**Protein abundance in human SH-SY5Y neuroblastoma cells, control and GDAP1 knockdown pooled (1 to 273 of 3559)**

SH-SY5Y is a human neuroblastoma cell line often used as a model of neuronal cells. GDAP1 is a protein of the outer mitochondrial membrane that influences mitochondrial shape and calcium handling, and its loss causes the recessive nerve disorder Charcot-Marie-Tooth disease type 4A. This profile pools whole-cell lysates from SH-SY5Y cells carrying a stable shRNA against GDAP1 and from cells carrying a non-targeting control shRNA, both grown under puromycin selection.

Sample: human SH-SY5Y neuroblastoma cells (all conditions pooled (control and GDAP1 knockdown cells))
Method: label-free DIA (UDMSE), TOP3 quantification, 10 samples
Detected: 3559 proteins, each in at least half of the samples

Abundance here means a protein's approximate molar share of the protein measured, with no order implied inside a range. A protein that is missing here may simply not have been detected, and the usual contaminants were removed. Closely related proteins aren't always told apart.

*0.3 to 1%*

| Gene | Name |
| --- | --- |
| HSP90AB1 | Heat shock protein HSP 90-beta |
| PPIA | Peptidyl-prolyl cis-trans isomerase A |

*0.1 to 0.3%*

| Gene name | Protein |
| --- | --- |
| ACTG1 | Actin, cytoplasmic 2 |
| AKAP9 | A-kinase anchor protein 9 |
| ALDOA | Fructose-bisphosphate aldolase A |
| ANP32E | Acidic leucine-rich nuclear phosphoprotein 32 family member E |
| ANXA2 | Annexin A2 |
| ANXA5 | Annexin A5 |
| ARHGDIA | Rho GDP-dissociation inhibitor 1 |
| ATP5F1A | ATP synthase F(1) complex subunit alpha, mitochondrial |
| ATP5F1B | ATP synthase F(1) complex subunit beta, mitochondrial |
| C1QBP | Complement component 1 Q subcomponent-binding protein, mitochondrial |
| CACNA1S | Voltage-dependent L-type calcium channel subunit alpha-1S |
| CALM1 | Calmodulin-1 |
| CALR | Calreticulin |
| CANX | Calnexin |
| CAP1 | Adenylyl cyclase-associated protein 1 |
| CCT2 | T-complex protein 1 subunit beta |
| CCT3 | T-complex protein 1 subunit gamma |
| CCT4 | T-complex protein 1 subunit delta |
| CCT7 | T-complex protein 1 subunit eta |
| CCT8 | T-complex protein 1 subunit theta |
| CFL1 | Cofilin-1 |
| CKB | Creatine kinase B-type |
| CLIC1 | Chloride intracellular channel protein 1 |
| CLTC | Clathrin heavy chain 1 |
| CUBN | Cubilin |
| DBH | Dopamine beta-hydroxylase |
| DHX9 | ATP-dependent RNA helicase A |
| DNAH5 | Dynein axonemal heavy chain 5 |
| DPYSL2 | Dihydropyrimidinase-related protein 2 |
| DPYSL3 | Dihydropyrimidinase-related protein 3 |
| DRAP1 | Dr1-associated corepressor |
| DUT | Deoxyuridine 5'-triphosphate nucleotidohydrolase, mitochondrial |
| EEF1A1 | Elongation factor 1-alpha 1 |
| EEF2 | Elongation factor 2 |
| EIF4A1 | Eukaryotic initiation factor 4A-I |
| ENO1 | Alpha-enolase |
| FASN | Fatty acid synthase |
| FH | Fumarate hydratase, mitochondrial |
| FKBP4 | Peptidyl-prolyl cis-trans isomerase FKBP4 |
| FSCN1 | Fascin |
| GANAB | Neutral alpha-glucosidase AB |
| GAPDH | Glyceraldehyde-3-phosphate dehydrogenase |
| GART | Trifunctional purine biosynthetic protein adenosine-3 |
| GDI1 | Rab GDP dissociation inhibitor alpha |
| GDI2 | Rab GDP dissociation inhibitor beta |
| GNAS | Guanine nucleotide-binding protein G(s) subunit alpha isoforms XLas |
| GOT2 | Aspartate aminotransferase, mitochondrial |
| GPI | Glucose-6-phosphate isomerase |
| GSTP1 | Glutathione S-transferase P |
| H1-4 | Histone H1.4 |
| H2AC12 | Histone H2A type 1-H |
| H2AZ2 | Histone H2A.V |
| H2BC12 | Histone H2B type 1-K |
| H2BC26 | Histone H2B type 3-B |
| H3-3A | Histone H3.3 |
| H4C1 | Histone H4 |
| HDGF | Hepatoma-derived growth factor |
| HNRNPA1 | Heterogeneous nuclear ribonucleoprotein A1 |
| HNRNPA2B1 | Heterogeneous nuclear ribonucleoproteins A2/B1 |
| HNRNPA3 | Heterogeneous nuclear ribonucleoprotein A3 |
| HNRNPC | Heterogeneous nuclear ribonucleoproteins C1/C2 |
| HNRNPD | Heterogeneous nuclear ribonucleoprotein D0 |
| HNRNPDL | Heterogeneous nuclear ribonucleoprotein D-like |
| HNRNPH1 | Heterogeneous nuclear ribonucleoprotein H |
| HNRNPK | Heterogeneous nuclear ribonucleoprotein K |
| HNRNPU | Heterogeneous nuclear ribonucleoprotein U |
| HSD17B10 | 3-hydroxyacyl-CoA dehydrogenase type-2 |
| HSP90AA1 | Heat shock protein HSP 90-alpha |
| HSP90B1 | Endoplasmin |
| HSPA1A | Heat shock 70 kDa protein 1A |
| HSPA4 | Heat shock 70 kDa protein 4 |
| HSPA5 | Endoplasmic reticulum chaperone BiP |
| HSPA8 | Heat shock cognate 71 kDa protein |
| HSPA9 | Stress-70 protein, mitochondrial |
| HSPB1 | Heat shock protein beta-1 |
| HSPD1 | 60 kDa heat shock protein, mitochondrial |
| HSPE1 | 10 kDa heat shock protein, mitochondrial |
| HYOU1 | Hypoxia up-regulated protein 1 |
| ILF3 | Interleukin enhancer-binding factor 3 |
| KPNB1 | Importin subunit beta-1 |
| LDHA | L-lactate dehydrogenase A chain |
| LDHB | L-lactate dehydrogenase B chain |
| LGALS1 | Galectin-1 |
| MAP1B | Microtubule-associated protein 1B |
| MDH1 | Malate dehydrogenase, cytoplasmic |
| MDH2 | Malate dehydrogenase, mitochondrial |
| MDN1 | Midasin |
| MYH10 | Myosin-10 |
| MYH9 | Myosin-9 |
| NACA | Nascent polypeptide-associated complex subunit alpha, muscle-specific form |
| NAP1L1 | Nucleosome assembly protein 1-like 1 |
| NASP | Nuclear autoantigenic sperm protein |
| NCL | Nucleolin |
| NDUFS4 | NADH dehydrogenase [ubiquinone] iron-sulfur protein 4, mitochondrial |
| NME1 | Nucleoside diphosphate kinase A |
| NPM1 | Nucleophosmin |
| P4HB | Protein disulfide-isomerase |
| PAFAH1B1 | Platelet-activating factor acetylhydrolase IB subunit beta |
| PAICS | Bifunctional phosphoribosylaminoimidazole carboxylase/phosphoribosylaminoimidazole succinocarboxamide synthetase |
| PARK7 | Parkinson disease protein 7 |
| PCNA | Proliferating cell nuclear antigen |
| PDIA3 | Protein disulfide-isomerase A3 |
| PDIA4 | Protein disulfide-isomerase A4 |
| PDIA6 | Protein disulfide-isomerase A6 |
| PEBP1 | Phosphatidylethanolamine-binding protein 1 |
| PGAM1 | Phosphoglycerate mutase 1 |
| PGD | 6-phosphogluconate dehydrogenase, decarboxylating |
| PGK1 | Phosphoglycerate kinase 1 |
| PKM | Pyruvate kinase PKM |
| PPIB | Peptidyl-prolyl cis-trans isomerase B |
| PRDX1 | Peroxiredoxin-1 |
| PRDX2 | Peroxiredoxin-2 |
| PRDX5 | Peroxiredoxin-5, mitochondrial |
| PRDX6 | Peroxiredoxin-6 |
| PRKDC | DNA-dependent protein kinase catalytic subunit |
| RACK1 | Small ribosomal subunit protein RACK1 |
| RAN | GTP-binding nuclear protein Ran |
| RANBP1 | Ran-specific GTPase-activating protein |
| RBP1 | Retinol-binding protein 1 |
| RPL10A | Large ribosomal subunit protein uL1 |
| RPL12 | Large ribosomal subunit protein uL11 |
| RPL15 | Large ribosomal subunit protein eL15 |
| RPL17 | Large ribosomal subunit protein uL22 |
| RPL18 | Large ribosomal subunit protein eL18 |
| RPL18A | Large ribosomal subunit protein eL20 |
| RPL23 | Large ribosomal subunit protein uL14 |
| RPL27A | Large ribosomal subunit protein uL15 |
| RPL3 | Large ribosomal subunit protein uL3 |
| RPL30 | Large ribosomal subunit protein eL30 |
| RPL31 | Large ribosomal subunit protein eL31 |
| RPL4 | Large ribosomal subunit protein uL4 |
| RPL5 | Large ribosomal subunit protein uL18 |
| RPL9 | Large ribosomal subunit protein uL6 |
| RPLP0 | Large ribosomal subunit protein uL10 |
| RPLP2 | Large ribosomal subunit protein P2 |
| RPS13 | Small ribosomal subunit protein uS15 |
| RPS19 | Small ribosomal subunit protein eS19 |
| RPS2 | Small ribosomal subunit protein uS5 |
| RPS25 | Small ribosomal subunit protein eS25 |
| RPS27A | Ubiquitin-ribosomal protein eS31 fusion protein |
| RPS3 | Small ribosomal subunit protein uS3 |
| RPS3A | Small ribosomal subunit protein eS1 |
| RPS4X | Small ribosomal subunit protein eS4, X isoform |
| RPS8 | Small ribosomal subunit protein eS8 |
| RPSA | Small ribosomal subunit protein uS2 |
| RTL1 | Retrotransposon-like protein 1 |
| SET | Protein SET |
| SFPQ | Splicing factor, proline- and glutamine-rich |
| SOD1 | Superoxide dismutase [Cu-Zn] |
| SPTAN1 | Spectrin alpha chain, non-erythrocytic 1 |
| SPTBN1 | Spectrin beta chain, non-erythrocytic 1 |
| SRSF1 | Serine/arginine-rich splicing factor 1 |
| SSBP1 | Single-stranded DNA-binding protein, mitochondrial |
| SSRP1 | FACT complex subunit SSRP1 |
| STIP1 | Stress-induced-phosphoprotein 1 |
| STMN1 | Stathmin |
| TAGLN2 | Transgelin-2 |
| TCP1 | T-complex protein 1 subunit alpha |
| TKT | Transketolase |
| TPI1 | Triosephosphate isomerase |
| TPM4 | Tropomyosin alpha-4 chain |
| TRIM28 | Transcription intermediary factor 1-beta |
| TRMT2B | tRNA (uracil-5-)-methyltransferase homolog B |
| TUBA1A | Tubulin alpha-1A chain |
| TUBB4B | Tubulin beta-4B chain |
| UBA1 | Ubiquitin-like modifier-activating enzyme 1 |
| UCHL1 | Ubiquitin carboxyl-terminal hydrolase isozyme L1 |
| VCP | Transitional endoplasmic reticulum ATPase |
| VDAC1 | Non-selective voltage-gated ion channel VDAC1 |
| VDAC2 | Non-selective voltage-gated ion channel VDAC2 |
| VGF | Neurosecretory protein VGF |
| VIM | Vimentin |
| XRCC6 | X-ray repair cross-complementing protein 6 |
| YBX1 | Y-box-binding protein 1 |
| YWHAB | 14-3-3 protein beta/alpha |
| YWHAE | 14-3-3 protein epsilon |
| YWHAG | 14-3-3 protein gamma |
| YWHAQ | 14-3-3 protein theta |
| YWHAZ | 14-3-3 protein zeta/delta |

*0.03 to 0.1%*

| Gene name | Description |
| --- | --- |
| ACOT7 | Cytosolic acyl coenzyme A thioester hydrolase |
| ACTN1 | Alpha-actinin-1 |
| ACTR1A | Alpha-centractin |
| ATIC | Bifunctional purine biosynthesis protein ATIC |
| ATP5PO | ATP synthase peripheral stalk subunit OSCP, mitochondrial |
| BICD1 | Protein bicaudal D homolog 1 |
| CBX3 | Chromobox protein homolog 3 |
| CCT5 | T-complex protein 1 subunit epsilon |
| CCT6A | T-complex protein 1 subunit zeta |
| CHGB | Secretogranin-1 |
| CNBP | CCHC-type zinc finger nucleic acid binding protein |
| CSE1L | Exportin-2 |
| DAP3 | Small ribosomal subunit protein mS29 |
| DARS1 | Aspartate--tRNA ligase, cytoplasmic |
| DBN1 | Drebrin |
| DDX5 | Probable ATP-dependent RNA helicase DDX5 |
| DNAH6 | Dynein axonemal heavy chain 6 |
| DPYSL5 | Dihydropyrimidinase-related protein 5 |
| EEF1G | Elongation factor 1-gamma |
| EIF5A | Eukaryotic translation initiation factor 5A-1 |
| ENO2 | Gamma-enolase |
| FABP5 | Fatty acid-binding protein 5 |
| FASTKD2 | FAST kinase domain-containing protein 2, mitochondrial |
| FLNA | Filamin-A |
| GNB1 | Guanine nucleotide-binding protein G(I)/G(S)/G(T) subunit beta-1 |
| GNB2 | Guanine nucleotide-binding protein G(I)/G(S)/G(T) subunit beta-2 |
| H1-5 | Histone H1.5 |
| HADHA | Trifunctional enzyme subunit alpha, mitochondrial |
| HNRNPF | Heterogeneous nuclear ribonucleoprotein F |
| HNRNPL | Heterogeneous nuclear ribonucleoprotein L |
| HNRNPR | Heterogeneous nuclear ribonucleoprotein R |
| IDH2 | Isocitrate dehydrogenase [NADP], mitochondrial |
| ISOC1 | Isochorismatase domain-containing protein 1 |
| KIF5B | Kinesin-1 heavy chain |
| LMNA | Prelamin-A/C |
| LMNB1 | Lamin-B1 |
| LRPPRC | Leucine-rich PPR motif-containing protein, mitochondrial |
| MANF | Mesencephalic astrocyte-derived neurotrophic factor |
| MSH4 | MutS protein homolog 4 |
| NARS1 | Asparagine--tRNA ligase, cytoplasmic |
| NUCKS1 | Nuclear ubiquitous casein and cyclin-dependent kinase substrate 1 |
| PA2G4 | Proliferation-associated protein 2G4 |
| PARP1 | Poly [ADP-ribose] polymerase 1 |
| PCBP2 | Poly(rC)-binding protein 2 |
| PDAP1 | 28 kDa heat- and acid-stable phosphoprotein |
| PHB1 | Prohibitin 1 |
| PHGDH | D-3-phosphoglycerate dehydrogenase |
| PPA1 | Inorganic pyrophosphatase |
| PRKAR2B | cAMP-dependent protein kinase type II-beta regulatory subunit |
| PRKCSH | Glucosidase 2 subunit beta |
| PRMT1 | Protein arginine N-methyltransferase 1 |
| PSMA7 | Proteasome subunit alpha type-7 |
| PTBP1 | Polypyrimidine tract-binding protein 1 |
| PTGES3 | Prostaglandin E synthase 3 |
| RAB1A | Ras-related protein Rab-1A |
| RAB7A | Ras-related protein Rab-7a |
| RARS1 | Arginine--tRNA ligase, cytoplasmic |
| RPL10 | Large ribosomal subunit protein uL16 |
| RPL13 | Large ribosomal subunit protein eL13 |
| RPL22 | Large ribosomal subunit protein eL22 |
| RPL23A | Large ribosomal subunit protein uL23 |
| RPL36 | Large ribosomal subunit protein eL36 |
| RPL6 | Large ribosomal subunit protein eL6 |
| RPL7 | Large ribosomal subunit protein uL30 |
| RPL7A | Large ribosomal subunit protein eL8 |
| RPL8 | Large ribosomal subunit protein uL2 |
| RPLP1 | Large ribosomal subunit protein P1 |
| RPS16 | Small ribosomal subunit protein uS9 |
| RPS5 | Small ribosomal subunit protein uS7 |
| RPS6 | Small ribosomal subunit protein eS6 |
| RPS9 | Small ribosomal subunit protein uS4 |
| RUVBL1 | RuvB-like 1 |
| SEPTIN7 | Septin-7 |
| SERPINH1 | Serpin H1 |
| SLC25A5 | ADP/ATP translocase 2 |
| SNRNP200 | U5 small nuclear ribonucleoprotein 200 kDa helicase |
| SRP9 | Signal recognition particle 9 kDa protein |
| SRSF2 | Serine/arginine-rich splicing factor 2 |
| SSB | Lupus La protein |
| STRAP | Serine-threonine kinase receptor-associated protein |
| SUB1 | Activated RNA polymerase II transcriptional coactivator p15 |
| SUPT16H | FACT complex subunit SPT16 |
| SYNCRIP | Heterogeneous nuclear ribonucleoprotein Q |
| TALDO1 | Transaldolase |
| TPM3 | Tropomyosin alpha-3 chain |
| TUBA4A | Tubulin alpha-4A chain |
| TUBB | Tubulin beta chain |
| TUBB3 | Tubulin beta-3 chain |
| USP5 | Ubiquitin carboxyl-terminal hydrolase 5 |
| WDR87 | WD repeat-containing protein 87 |
| XRCC5 | X-ray repair cross-complementing protein 5 |
| YWHAH | 14-3-3 protein eta |

The most abundant proteins are those typical of a proliferating cultured cell: HSP90 and HSP70 chaperones, cyclophilin A, tubulins, glycolytic enzymes such as pyruvate kinase, enolase, phosphoglycerate kinase and triosephosphate isomerase, and several 14-3-3 isoforms. Brain-type creatine kinase and stathmin rank high, which fits the neuroblastoma origin of the line. Because the two cell populations are pooled, these values describe SH-SY5Y cells in general and not the effect of GDAP1 loss. Values are each protein's share of the summed molar amounts of all quantified proteins, not absolute amounts. The replicates are repeated cultures and measurements of lines derived from a single cell line, not independent individuals.